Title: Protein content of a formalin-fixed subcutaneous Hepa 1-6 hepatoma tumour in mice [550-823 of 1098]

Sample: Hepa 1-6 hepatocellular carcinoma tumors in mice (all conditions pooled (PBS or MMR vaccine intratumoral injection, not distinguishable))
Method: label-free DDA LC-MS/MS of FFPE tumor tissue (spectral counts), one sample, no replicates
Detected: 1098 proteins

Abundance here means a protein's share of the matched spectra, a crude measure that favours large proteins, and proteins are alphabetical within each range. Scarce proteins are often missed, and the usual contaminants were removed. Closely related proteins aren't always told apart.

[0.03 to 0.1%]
Acaa1a 3-ketoacyl-CoA thiolase A, peroxisomal
Acadm Medium-chain specific acyl-CoA dehydrogenase, mitochondrial
Acin1 Apoptotic chromatin condensation inducer in the nucleus
Aco1 Cytoplasmic aconitate hydratase
Acot9 Acyl-coenzyme A thioesterase 9, mitochondrial
Acsf2 Medium-chain acyl-CoA ligase ACSF2, mitochondrial
Adpgk ADP-dependent glucokinase
Aifm1 Apoptosis-inducing factor 1, mitochondrial
Aimp1 Aminoacyl tRNA synthase complex-interacting multifunctional protein 1
Aimp2 Aminoacyl tRNA synthase complex-interacting multifunctional protein 2
Alyref THO complex subunit 4
Amacr Alpha-methylacyl-CoA racemase
Anp32b Acidic leucine-rich nuclear phosphoprotein 32 family member B
Anxa11 Annexin A11
Ap1g1 AP-1 complex subunit gamma-1
Ap2m1 AP-2 complex subunit mu
Apex1 DNA repair nuclease/redox regulator APEX1
Apoa1 Apolipoprotein A-I
Arhgdib Rho GDP-dissociation inhibitor 2
Arl1 ADP-ribosylation factor-like protein 1
Arpc3 Actin-related protein 2/3 complex subunit 3
Atp5pd ATP synthase peripheral stalk subunit d, mitochondrial
Atp5po ATP synthase peripheral stalk subunit OSCP, mitochondrial
Atp6v1h V-type proton ATPase subunit H
Bgn Biglycan
Bub3 Mitotic checkpoint protein BUB3
C1qbp Complement component 1 Q subcomponent-binding protein, mitochondrial
Ca2 Carbonic anhydrase 2
Capns1 Calpain small subunit 1
Cars1 Cysteine--tRNA ligase, cytoplasmic
Cavin1 Caveolae-associated protein 1
Cbr2 Carbonyl reductase [NADPH] 2
Cbx3 Chromobox protein homolog 3
Ccdc22 Coiled-coil domain-containing protein 22
Cd2ap CD2-associated protein
Cdc42 Cell division control protein 42 homolog
Cdk1 Cyclin-dependent kinase 1
Clic1 Chloride intracellular channel protein 1
Cma1 Chymase
Cnn2 Calponin-2
Col15a1 Collagen alpha-1(XV) chain
Col18a1 Collagen alpha-1(XVIII) chain
Cope Coatomer subunit epsilon
Cops4 COP9 signalosome complex subunit 4
Cops8 COP9 signalosome complex subunit 8
Coro1b Coronin-1B
Coro1c Coronin-1C
Cox4i1 Cytochrome c oxidase subunit 4 isoform 1, mitochondrial
Cox5a Cytochrome c oxidase subunit 5A, mitochondrial
Cpne3 Copine-3
Crip1 Cysteine-rich protein 1
Crip2 Cysteine-rich protein 2
Csde1 Cold shock domain-containing protein E1
Cstb Cystatin-B
Ctnnd1 Catenin delta-1
Ctsb Cathepsin B
Cyc1 Cytochrome c1, heme protein, mitochondrial
Cycs Cytochrome c, somatic
Dcn Decorin
Dctn1 Dynactin subunit 1
Ddost Dolichyl-diphosphooligosaccharide--protein glycosyltransferase 48 kDa subunit
Ddx18 ATP-dependent RNA helicase DDX18
Ddx6 Probable ATP-dependent RNA helicase DDX6
Dhx15 ATP-dependent RNA helicase DHX15
Diaph1 Protein diaphanous homolog 1
Dkc1 H/ACA ribonucleoprotein complex subunit DKC1
Dnaja1 DnaJ homolog subfamily A member 1
Dnajc13 DnaJ heat shock protein family (Hsp40) member C13
Dnpep Aspartyl aminopeptidase
Dock2 Dedicator of cytokinesis protein 2
Dpysl3 Dihydropyrimidinase-related protein 3
Dstn Destrin
Echs1 Enoyl-CoA hydratase, mitochondrial
Ecpas Proteasome adapter and scaffold protein ECM29
Egfr Epidermal growth factor receptor
Ehd4 EH domain-containing protein 4
Eif2a Eukaryotic translation initiation factor 2A
Eif3f Eukaryotic translation initiation factor 3 subunit F
Eif3i Eukaryotic translation initiation factor 3 subunit I
Eif3k Eukaryotic translation initiation factor 3 subunit K
Eif3m Eukaryotic translation initiation factor 3 subunit M
Eif5 Eukaryotic translation initiation factor 5
Elavl1 ELAV-like protein 1
Eps8l2 Epidermal growth factor receptor kinase substrate 8-like protein 2
Ezr Ezrin
Fabp4 Fatty acid-binding protein, adipocyte
Flii Protein flightless-1 homolog
Fscn1 Fascin
Fth1 Ferritin heavy chain
Ftl1 Ferritin light chain 1
Fxr1 RNA-binding protein FXR1
Gaa Lysosomal alpha-glucosidase
Gda Guanine deaminase
Gimap4 GTPase IMAP family member 4
Glb1 Beta-galactosidase
Gmps GMP synthase [glutamine-hydrolyzing]
H2-K1 H-2 class I histocompatibility antigen, K-B alpha chain
Hadhb Trifunctional enzyme subunit beta, mitochondrial
Hdac1 Histone deacetylase 1
Hexb Beta-hexosaminidase subunit beta
Hk1 Hexokinase-1
Hnrnpa0 Heterogeneous nuclear ribonucleoprotein A0
Hnrnpd Heterogeneous nuclear ribonucleoprotein D0
Hp1bp3 Heterochromatin protein 1-binding protein 3
Hpcal1 Hippocalcin-like protein 1
Hpx Hemopexin
Hsd17b11 Estradiol 17-beta-dehydrogenase 11
Hspe1 10 kDa heat shock protein, mitochondrial
Hsph1 Heat shock protein 105 kDa
Icam1 Intercellular adhesion molecule 1
Igkv8-30 ENSMUSG00000076577 protein
Igtp Immunity-related GTPase family M protein 3
Iigp1 Interferon-inducible GTPase 1
Ipo5 Importin-5
Ipo7 Importin-7
Iqgap2 Ras GTPase-activating-like protein IQGAP2
Isoc1 Isochorismatase domain-containing protein 1
Itgal Integrin alpha-L
Kif5b Kinesin-1 heavy chain
Lamc1 Laminin subunit gamma-1
Lasp1 LIM and SH3 domain protein 1
Lgals3bp Galectin-3-binding protein
Lgals9 Galectin-9
Lima1 LIM domain and actin-binding protein 1
Lman1 Protein ERGIC-53
Lman2 Vesicular integral-membrane protein VIP36
Lmf2 Lipase maturation factor 2
Lonp1 Lon protease homolog, mitochondrial
Lsp1 Lymphocyte-specific protein 1
Luc7l2 Putative RNA-binding protein Luc7-like 2
Man2b1 Lysosomal alpha-mannosidase
Map1s Microtubule-associated protein 1S
Mapre1 Microtubule-associated protein RP/EB family member 1
Mcm2 DNA replication licensing factor MCM2
Mcm4 DNA replication licensing factor MCM4
Mms19 MMS19 nucleotide excision repair protein homolog
Mri1 Methylthioribose-1-phosphate isomerase
Mthfd1l Monofunctional C1-tetrahydrofolate synthase, mitochondrial
Myo18a Unconventional myosin-XVIIIa
Myo1f Unconventional myosin-If
Naa15 N-alpha-acetyltransferase 15, NatA auxiliary subunit
Naga Alpha-N-acetylgalactosaminidase
Nampt Nicotinamide phosphoribosyltransferase
Nans N-acetylneuraminate-9-phosphate synthase
Ndufs2 NADH dehydrogenase [ubiquinone] iron-sulfur protein 2, mitochondrial
Nfkb2 Nuclear factor NF-kappa-B p100 subunit
Nop2 28S rRNA (cytosine-C(5))-methyltransferase
Npepps Puromycin-sensitive aminopeptidase
Npl N-acetylneuraminate lyase
Nsun2 RNA cytosine C(5)-methyltransferase NSUN2
Nt5c 5'(3')-deoxyribonucleotidase, cytosolic type
Nucb1 Nucleobindin-1
Nup93 Nuclear pore complex protein Nup93
Oat Ornithine aminotransferase, mitochondrial
Otub1 Ubiquitin thioesterase OTUB1
Oxct1 Succinyl-CoA:3-ketoacid coenzyme A transferase 1, mitochondrial
Paics Bifunctional phosphoribosylaminoimidazole carboxylase/phosphoribosylaminoimidazole succinocarboxamide synthetase
Pcbp2 Poly(rC)-binding protein 2
Pck2 Phosphoenolpyruvate carboxykinase [GTP], mitochondrial
Pcna Proliferating cell nuclear antigen
Pdha1 Pyruvate dehydrogenase E1 component subunit alpha, somatic form, mitochondrial
Pdia5 Protein disulfide-isomerase A5
Pdlim5 PDZ and LIM domain protein 5
Pepd Xaa-Pro dipeptidase
Pfas Phosphoribosylformylglycinamidine synthase
Pfkp ATP-dependent 6-phosphofructokinase, platelet type
Picalm Phosphatidylinositol-binding clathrin assembly protein
Pld4 5'-3' exonuclease PLD4
Plpbp Pyridoxal phosphate homeostasis protein
Por NADPH--cytochrome P450 reductase
Ppa1 Inorganic pyrophosphatase
Ppme1 Protein phosphatase methylesterase 1
Prdx3 Thioredoxin-dependent peroxide reductase, mitochondrial
Prdx4 Peroxiredoxin-4
Prpf19 Pre-mRNA-processing factor 19
Prpf6 Pre-mRNA-processing factor 6
Psma1 Proteasome subunit alpha type-1
Psma2 Proteasome subunit alpha type-2
Psma3 Proteasome subunit alpha type-3
Psma4 Proteasome subunit alpha type-4
Psmb3 Proteasome subunit beta type-3
Psmb4 Proteasome subunit beta type-4
Psmc1 26S proteasome regulatory subunit 4
Psmc3 26S proteasome regulatory subunit 6A
Psmc5 26S proteasome regulatory subunit 8
Psmd3 26S proteasome non-ATPase regulatory subunit 3
Psmd5 26S proteasome non-ATPase regulatory subunit 5
Psmd6 26S proteasome non-ATPase regulatory subunit 6
Ptpn1 Tyrosine-protein phosphatase non-receptor type 1
Ptpn6 Tyrosine-protein phosphatase non-receptor type 6
Puf60 Poly(U)-binding-splicing factor PUF60
Pygl Glycogen phosphorylase, liver form
Qars1 Glutamine--tRNA ligase
Rab11b Ras-related protein Rab-11B
Rab14 Ras-related protein Rab-14
Rad23b UV excision repair protein RAD23 homolog B
Ranbp1 Ran-specific GTPase-activating protein
Rap1b Ras-related protein Rap-1b
Rbm3 RNA-binding protein 3
Rbmxl1 RNA binding motif protein, X-linked-like-1
Rbp1 Retinol-binding protein 1
Rcc1 Regulator of chromosome condensation
Rhog Rho-related GTP-binding protein RhoG
Rpl21 Large ribosomal subunit protein eL21
Rpl22 Large ribosomal subunit protein eL22
Rpl23a Large ribosomal subunit protein uL23
Rpl27 Large ribosomal subunit protein eL27
Rpl28 Large ribosomal subunit protein eL28
Rpl36 Large ribosomal subunit protein eL36
Rpl38 Large ribosomal subunit protein eL38
Rps10 Small ribosomal subunit protein eS10
Rps13 Small ribosomal subunit protein uS15
Rps16 Small ribosomal subunit protein uS9
Rps20 Small ribosomal subunit protein uS10
Rps24 Small ribosomal subunit protein eS24
Rps27l Small ribosomal subunit protein eS27-like
Ruvbl1 RuvB-like 1
S100a8 Protein S100-A8
Sarnp SAP domain-containing ribonucleoprotein
Sec24c SEC24 homolog C, COPII coat complex component
Septin11 Septin-11
Serpina3k Serine protease inhibitor A3K
Serpinb9 Leukocyte elastase inhibitor
Sf3a1 Splicing factor 3A subunit 1
Sf3a3 Splicing factor 3A subunit 3
Sfxn3 Sideroflexin-3
Sh3bgrl Adapter Sh3bgrl
Sh3glb1 Endophilin-B1
Smarca5 SWI/SNF-related matrix-associated actin-dependent regulator of chromatin subfamily A member 5
Smarcc1 SWI/SNF complex subunit SMARCC1
Smc2 Structural maintenance of chromosomes protein 2
Snrpb Small nuclear ribonucleoprotein-associated protein B
Snrpd1 Small nuclear ribonucleoprotein Sm D1
Snx5 Sorting nexin-5
Sod1 Superoxide dismutase [Cu-Zn]
Srprb Signal recognition particle receptor subunit beta
Srsf5 Serine/arginine-rich splicing factor 5
Ssb Lupus La protein homolog
Stat3 Signal transducer and activator of transcription 3
Strap Serine-threonine kinase receptor-associated protein
Stt3a Dolichyl-diphosphooligosaccharide--protein glycosyltransferase subunit STT3A
Stt3b Dolichyl-diphosphooligosaccharide--protein glycosyltransferase subunit STT3B
Sub1 Activated RNA polymerase II transcriptional coactivator p15
Supt16h FACT complex subunit SPT16
Syk Tyrosine-protein kinase SYK
Taldo1 Transaldolase
Tap1 Antigen peptide transporter 1
Tardbp TAR DNA-binding protein 43
Tcirg1 V-type proton ATPase subunit a
Tgtp1 T-cell-specific guanine nucleotide triphosphate-binding protein 1
Tm9sf2 Transmembrane 9 superfamily member 2
Tmod3 Tropomodulin-3
Tomm40 Mitochondrial import receptor subunit TOM40 homolog
Top1 DNA topoisomerase 1
Tor1aip1 Torsin-1A-interacting protein 1
Tpm1 Tropomyosin alpha-1 chain
Tst Thiosulfate sulfurtransferase
Tubb2a Tubulin beta-2A chain
Txn Thioredoxin
Txnl1 Thioredoxin-like protein 1
Uap1l1 UDP-N-acetylhexosamine pyrophosphorylase-like protein 1
Ube2n Ubiquitin-conjugating enzyme E2 N
Ubqln1 Ubiquilin-1
Ubr4 E3 ubiquitin-protein ligase UBR4
Ugt1a7 UDP-glucuronosyltransferase 1A7
Uso1 General vesicular transport factor p115
Usp14 Ubiquitin carboxyl-terminal hydrolase 14
Vil1 Villin-1
Wars1 Tryptophan--tRNA ligase, cytoplasmic
Xrn2 5'-3' exoribonuclease 2
Ybx1 Y-box-binding protein 1
Ywhab 14-3-3 protein beta/alpha
Ywhaq 14-3-3 protein theta
Zyx Zyxin